BID BH3-interacting domain death agonist in Sus scrofa

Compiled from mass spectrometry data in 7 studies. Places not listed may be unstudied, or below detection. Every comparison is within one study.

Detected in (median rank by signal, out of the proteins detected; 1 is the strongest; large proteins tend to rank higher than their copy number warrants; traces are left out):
ileum [#1200 of 3300 (1 study)]
IPEC-J2 cells [#960 of 2000 (1 study)]
jejunum [#1500 of 3500 (1 study)]
IPEC-J2 cells (Sus scrofa with Salmonella enterica) [#1200 of 2100 (1 study)]
proximal colon [#1700 of 3500 (1 study)]
muscle satellite cells [#1500 of 2700 (1 study)]
pancreatic ductal organoids [#2900 of 8300 (1 study)]
liver [#2400 of 5600 (1 study)]
anterior pituitary cells [#4300 of 6400 (1 study)]
pancreas [#4700 of 6900 (1 study)]

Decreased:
satellite cells isolated from skeletal muscle of 3-day-old pigs and expanded in culture | differentiated vs proliferating, DMD | 1.7× (n=4)